# Gallus gallus VDAC2 (Voltage-dependent anion-selective channel protein 2) [F6T197]

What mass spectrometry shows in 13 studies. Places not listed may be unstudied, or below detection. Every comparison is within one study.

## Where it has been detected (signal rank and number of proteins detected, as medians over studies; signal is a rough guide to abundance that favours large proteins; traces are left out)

- midbrain; rank 30 of 5800 (1 study)
- chondrogenic micromass culture; rank 65 of 5900 (1 study)
- brain; rank 110 of 6300 (1 study)
- embryonic fibroblasts; rank 90 of 2300 (1 study)
- DT40 cells; rank 150 of 5100 (2 studies, 140 to 160)
- liver; rank 180 of 3300 (2 studies, 76 to 280)
- bursa of Fabricius (Gallus gallus with Reticuloendotheliosis virus); rank 240 of 5600 (1 study)
- breast muscle; rank 110 of 840 (2 studies, 98 to 130)
- skeletal muscle; rank 400 of 1000 (1 study)

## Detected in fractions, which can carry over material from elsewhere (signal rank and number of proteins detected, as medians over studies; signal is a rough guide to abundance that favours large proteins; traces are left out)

- pectoralis major muscle, sarcoplasmic reticulum; rank 25 of 1700 (1 study)

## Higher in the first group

- day 15 vs day 1 of chondrogenic culture [chondrogenic micromass cultures from chicken embryonic limb bud chondroprogenitor cells]: 3.1-fold (n=3)
- day 6 vs day 1 of chondrogenic culture [chondrogenic micromass cultures from chicken embryonic limb bud chondroprogenitor cells]: 1.9-fold (n=3)

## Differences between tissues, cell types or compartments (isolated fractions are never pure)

- migrasomes (trypsin) vs cell body [Gallus gallus embryo cells]: 2.8-fold higher (n=2)